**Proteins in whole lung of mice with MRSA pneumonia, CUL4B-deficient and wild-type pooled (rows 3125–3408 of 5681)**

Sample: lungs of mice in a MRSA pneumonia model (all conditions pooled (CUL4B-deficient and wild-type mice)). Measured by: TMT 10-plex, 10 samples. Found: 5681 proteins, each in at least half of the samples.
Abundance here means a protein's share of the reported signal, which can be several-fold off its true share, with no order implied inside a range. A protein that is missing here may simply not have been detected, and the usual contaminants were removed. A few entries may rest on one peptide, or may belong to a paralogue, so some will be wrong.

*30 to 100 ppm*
1700010I14Rik [Q7TPG0]; Aamdc [Q8R0P4]; Abat [P61922]; Abcf3 [Q8K268]; Abhd16a [Q9Z1Q2]; Abi3bp [A0A338P6S8]; Acot8 [P58137]; Ahsp [Q9CY02]; Akr1b10 [D3Z494]; Alg5 [Q9DB25]; Aoc3 [O70423].
Ap1m2 [A0A0R4J1L4]; Ap1s1 [P61967]; Aqp5 [A0A2R8VHL2]; Aqr [A2AQA7]; Arhgap35 [Q91YM2]; Arl1 [P61211]; Arl6ip1 [Q9JKW0]; Armc10 [Q9D0L7]; Atg12 [Q9CQY1]; Atg5 [Q99J83]; Atp5f1e [P56382].
Atrx [Q61687]; B4galt1 [P15535]; Babam2 [D3Z7P0]; Bhmt [O35490]; Bles03 [Q8VD62]; Bpifa2 [B7ZCG3]; Brcc3 [P46737]; Brd4 [Q9ESU6]; Bud31 [Q6PGH1]; Cadm1 [Q8R5M8]; Ccdc88b [Q4QRL3].
Ccdc93 [Q7TQK5]; Ccnyl1 [D3YUJ3]; Cd151 [O35566]; Cd200 [E9QMY1]; Cdkn2c [Q60772]; Cemip2 [Q5FWI3]; Cfdp1 [O88271]; Cherp [G5E8I8]; Chmp1b1 [Q99LU0]; Coa7 [Q921H9]; Coasy [Q9DBL7].
Commd1 [Q8K4M5]; Cox6c [Q9CPQ1]; Cpsf3 [Q9QXK7]; Cspg4 [Q8VHY0]; Ctbs [Q8R242]; Cyth1 [Q9QX11]; Dad1 [P61804]; Dbr1 [Q923B1]; Dctn5 [Q9QZB9]; Dctn6 [Q9WUB4]; Dcun1d2 [Q8BZJ7].
Ddx3y [Q62095]; Ddx46 [Q569Z5]; Def6 [Q8C2K1]; Dido1 [Q8C9B9]; Dnmt1 [P13864]; Dock8 [Q8C147]; Drg1 [P32233]; Drg2 [Q9QXB9]; Echdc3 [Q9D7J9]; Edc3 [Q8K2D3]; Eif2b1 [Q99LC8].
Eif2b4 [Q61749]; Eif2b5 [Q8CHW4]; Enah [J3QNM3]; Ermp1 [Q3UVK0]; Esam [D3Z5Y0]; Evpl [Q9D952]; Exosc1 [Q9DAA6]; Exosc2 [Q8VBV3]; Exosc6 [Q8BTW3]; F9 [P16294]; Faf2 [Q3TDN2].
Fam114a1 [Q9D281]; Fam177a1 [Q8BR63]; Fbxo22 [Q78JE5]; Flrt3 [Q8BGT1]; Frmd8 [Q3UFK8]; Fuom [F6SJM7]; Fxr2 [Q6P5B5]; Gcc1 [Q9D4H2]; Gmpr [Q9DCZ1]; Gnao1 [P18872]; Golga5 [Q9QYE6].
Gtf2b [P62915]; H1-1 [P43275]; Hbb-bh1 [P04444]; Hbq1b [Q3U0A6]; Hddc2 [Q3SXD3]; Hdhd5 [Q91WM2]; Hs1bp3 [Q3TC93]; Hypk [Q9CR41]; Iba57 [Q8CAK1]; Ifi204 [P0DOV2]; Ifit2 [Q6GTM0].
Ifitm3 [Q9CQW9]; Igbp1 [Q61249]; Ighv1-82 [A0A0G2JEU7]; Igkv1-135 [A0A0B4J1H7]; Igkv19-93 [A0A0G2JFZ3]; Il1b [P10749]; Ipo4 [Q8VI75]; Irak4 [Q8R4K2]; Itga6 [Q61739]; Itgal [D3Z627]; Itpkb [B2RXC2].
Itpr1 [P11881]; Iws1 [A0A1D5RLV0]; Kcnab2 [Q3UPV6]; Kdelr3 [Q8R1L4]; Kdm3b [Q6ZPY7]; Kif3a [P28741]; Lama5 [Q61001]; Lamp3 [Q7TST5]; Lamtor1 [Q9CQ22]; Lamtor5 [Q9D1L9]; Lhpp [Q9D7I5].
Lims2 [Q91XD2]; Lpcat2 [Q8BYI6]; Lratd2 [D3YXJ5]; Lrba [E9Q3Y4]; Lrch1 [A0A2I3BQ16]; Lrrn4 [P59383]; Lsm3 [P62311]; Luc7l2 [Q7TNC4]; Luc7l3 [Q5SUF2]; Ly6a [P05533]; Ly6c1 [A0A087WNZ5].
Lztfl1 [Q9JHQ5]; Magi1 [A0A0N4SUZ0]; Map1lc3b [M0QWC2]; Map2k4 [P47809]; Map7d1 [A2AJI1]; Marcksl1 [P28667]; Mbl2 [P41317]; Mcu [Q3UMR5]; Mpc1 [D3YWY6]; Mpdu1 [Q9R0Q9]; Mrpl41 [Q9CQN7].
Msi2 [Q920Q6]; Mtatp8 [P03930]; Mtch1 [A0A3Q4EC24]; Mvd [Q99JF5]; Myl1 [P05977]; Naglu [O88325]; Ndrg1 [Q62433]; Ndufb3 [Q9CQZ6]; Ndufb6 [Q3UIU2]; Nelfb [A0A5H1ZRL3]; Nexn [A0A0G2JEX1].
Nop2 [E9QN31]; Nop56 [Q9D6Z1]; Nptn [P97300]; Nsdhl [Q9R1J0]; Nudcd2 [Q9CQ48]; Nudt16 [Q6P3D0]; Nup62 [Q63850]; Nxf1 [Q99JX7]; Olfml3 [A0A0R4J086]; Osmr [A0A0R4J268]; P18528 (Ig heavy chain V region 6.96).
Pafah2 [Q8VDG7]; Pank2 [Q7M753]; Pbdc1 [Q9D0B6]; Pcnt [F8VPV0]; Pdk1 [Q8BFP9]; Pfdn1 [A0A494BAH5]; Pfdn4 [Q3UWL8]; Pgghg [Q8BP56]; Phactr2 [B1AVN9]; Pithd1 [Q8BWR2]; Pla2g15 [Q8VEB4].
Plcb1 [Q9Z1B3]; Plcb2 [E9PYI3]; Plod1 [Q9R0E2]; Plod2 [Q9R0B9]; Plrg1 [Q922V4]; Pnn [Q3TUQ5]; Pofut2 [Q8VHI3]; Pold1 [P52431]; Ppfia1 [B2RXQ2]; Ppig [A2AR02]; Ppp1r3d [A2AJW4].
Prg2 [Q61878]; Prkab1 [Q9R078]; Pros1 [Q08761]; Proz [Q9CQW3]; Prp4k [Q61136]; Psmf1 [Q8BHL8]; Psmg1 [Q9JK23]; Psmg2 [Q9EST4]; Ptpn2 [Q06180]; Pyhin1 [Q8BV49]; Q9D937 (Uncharacterized protein C11orf98 homolog).
Rab11a [P62492]; Rab6b [P61294]; Rabgef1 [Q9JM13]; Rabggtb [Q3TVF4]; Rdh11 [Q9R1R8]; Rhoc [Q62159]; Ric8a [Q3TIR3]; Rin3 [P59729]; Ring1 [O35730]; Ripk1 [Q60855]; Rnf123 [Q5XPI3].
Rpap3 [Q9D706]; Rprd1b [Q9CSU0]; Rsph4a [Q8BYM7]; Rsph9 [Q9D9V4]; Sar1b [Q9CQC9]; Sash3 [Q8K352]; Sbf1 [Q6ZPE2]; Sdr39u1 [Q5M8N4]; Sec16a [E9QAT4]; Seh1l [Q8R2U0]; Sf3b5 [Q923D4].
Sh2d3c [Q9QZS8]; Sh3bgr [D3Z3Z9]; Sh3d19 [A0A571BEF4]; Shc1 [P98083]; Sirpa [P97797]; Slc25a51 [Q5HZI9]; Slc39a4 [Q78IQ7]; Slmap [H7BX64]; Sltm [A0A1L1SRL0]; Smad5 [P97454]; Smap [Q9R0P4].
Smarca2 [Q6DIC0]; Snx4 [Q91YJ2]; Sphk1 [Q8CI15]; Sppl2a [Q9JJF9]; Spryd7 [Q3TFQ1]; Ssr4 [Q9D8L3]; Stard5 [Q9EPQ7]; Stat5a [P42230]; Stx5a [I1E4X1]; Tacc1 [Q6Y685]; Tatdn1 [A0A0R4J1E8].
Tbc1d10b [Q8BHL3]; Tbce [Q8CIV8]; Tbcel [Q8C5W3]; Tbl2 [Q9R099]; Tgfb1 [P04202]; Thrsp [Q62264]; Thyn1 [Q8BJZ7]; Timp2 [Q6PI17]; Tle3 [E0CXU1]; Tle4 [F6ZBY9]; Tmbim6 [E0CZE8].
Tmed4 [Q8R1V4]; Tmx3 [Q8BXZ1]; Tmx4 [Q8C0L0]; Tnc [Q80YX1]; Toe1 [Q9D2E2]; Tradd [Q3U0V2]; Trim3 [Q3TDT0]; Trim65 [Q8BFW4]; Ttl [P38585]; Tubg1 [P83887]; Ubqln4 [Q99NB8].
Ubr2 [Q6WKZ8]; Umps [P13439]; Usp25 [A0A5F8MPP4]; Vps25 [Q9CQ80]; Vps45 [P97390]; Washc4 [Q3UMB9]; Wdr11 [G5E8J3]; Wdr18 [Q4VBE8]; Wtap [E0CYH0]; Wwc2 [Q6NXJ0]; Xab2 [Q9DCD2].
Xpnpep3 [B7ZMP1]; Xpo5 [Q924C1]; Yipf3 [Q3UDR8]; Yipf5 [Q9EQQ2]; Yme1l1 [O88967]; Zbed5 [D3Z5B1]; Zc3h11a [Q6NZF1]; Zfand6 [Q9DCH6]; Zhx2 [Q8C0C0].